**Rab5b, small monomeric GTPase in Rattus norvegicus**

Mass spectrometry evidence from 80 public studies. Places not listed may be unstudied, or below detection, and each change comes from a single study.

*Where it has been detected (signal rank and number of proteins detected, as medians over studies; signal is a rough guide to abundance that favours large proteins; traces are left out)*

cerebral cortex: no. 340 of 3900 (1 study)
medial amygdala: no. 410 of 4500 (1 study)
NR8383 cells: no. 820 of 6000 (1 study)
cultured neuronal cells: no. 860 of 6300 (1 study)
blood: no. 420 of 1400 (1 study)
oligodendrocyte precursor cells: no. 690 of 3400 (1 study)
right atrium: no. 900 of 5700 (1 study)
INS-1E cells: no. 950 of 6300 (2 studies, 910 to 990)
left atrium: no. 910 of 5600 (1 study)
lung: no. 1100 of 7600 (2 studies, 760 to 1400)
right ventricle: no. 910 of 5300 (1 study)
glomerulus: no. 1000 of 6200 (1 study)
kidney tubules: no. 980 of 5900 (1 study)
periodontal ligament: no. 320 of 600 (1 study)
left ventricle: no. 960 of 5400 (1 study)
R28 cells: no. 880 of 4200 (1 study)
medial prefrontal cortex: no. 980 of 4500 (1 study)
neurointermediate lobe of pituitary: no. 1300 of 7400 (2 studies, 1000 to 1600)
hippocampus: no. 1000 of 4200 (10 studies, middle half 880 to 1100)
cochlea: no. 710 of 2000 (1 study)
heart left ventricle: no. 900 of 3300 (3 studies, 830 to 2100)
brain: no. 920 of 3300 (5 studies, 660 to 1600)
Sertoli cells: no. 1100 of 4400 (1 study)
nucleus accumbens: no. 1300 of 5900 (2 studies, 660 to 1900)
prostate: no. 1100 of 3900 (1 study)
submandibular gland: no. 1200 of 4700 (1 study)
urine: no. 750 of 1900 (1 study)
ependymal cells: no. 590 of 1100 (1 study)
trigeminal ganglion: no. 1300 of 4800 (1 study)
neocortex: no. 1100 of 3300 (1 study)
cardiomyocyte-neuron co-culture: no. 1100 of 2500 (1 study)
spermatocytes: no. 1400 of 4300 (1 study)
kidney: no. 1800 of 6200 (4 studies, 1100 to 2200)
bone marrow mesenchymal stromal cells: no. 2000 of 7300 (1 study)
cardiac fibroblasts: no. 1300 of 2800 (1 study)
cortical neurons: no. 1700 of 4700 (1 study)
spermatids: no. 1600 of 4200 (1 study)
astrocytes: no. 1500 of 3700 (1 study)
spinal cord: no. 2200 of 6700 (2 studies, 580 to 3800)
cardiomyocytes: no. 1700 of 4000 (3 studies, 1400 to 3500)
colon: no. 1200 of 1800 (1 study)
RCS cells: no. 1600 of 3400 (1 study)
frontal cortex: no. 2100 of 5800 (2 studies, 1700 to 2600)
liver: no. 1700 of 3700 (7 studies, 1200 to 2600)
heart: no. 1600 of 3200 (10 studies, middle half 1200 to 2200)
INS-1 cells: no. 2000 of 5000 (1 study)
thymus: no. 1800 of 3800 (1 study)
atrial cardiomyocytes: no. 2100 of 4400 (1 study)
testis: no. 2300 of 4400 (2 studies, 2100 to 2500)
skeletal muscle: no. 2200 of 3400 (1 study)
PC12 cells: no. 2300 of 3600 (1 study)
primitive heart tube: no. 3800 of 7100 (1 study)
heart primordium: no. 4300 of 7200 (1 study)

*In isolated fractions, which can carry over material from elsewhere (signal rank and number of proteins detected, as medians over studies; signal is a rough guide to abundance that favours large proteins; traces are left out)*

brain, synaptic vesicles: no. 88 of 2300 (2 studies, 70 to 110)
L6 myoblasts, membranes: no. 400 of 6200 (1 study)
liver, microsomes: no. 800 of 5400 (1 study)
right ventricle, mitochondria: no. 540 of 2500 (1 study)
INS-1E cells, cytoplasm: no. 1000 of 6800 (1 study)
INS-1E cells, nucleus: no. 1200 of 9300 (1 study)
INS-1E cells, membranes: no. 1300 of 9300 (1 study)

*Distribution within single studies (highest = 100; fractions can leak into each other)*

lung 100, kidney 74, testis 47, skeletal muscle 46

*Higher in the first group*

membrane-enriched fraction of rat L6 myoblast cell line differentiated into myotubes; 7-day myotubes vs undifferentiated myoblasts: 1.3x (n=3)

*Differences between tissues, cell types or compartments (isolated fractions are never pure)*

Rattus norvegicus brain; synaptic vesicle fraction vs synaptosome fraction: 11x higher (n=3)
Rattus norvegicus INS-1E cells; membrane fraction vs total lysate: 1.8x lower (n=3)
Rattus norvegicus; testis vs kidney: 1.5x lower (n=4)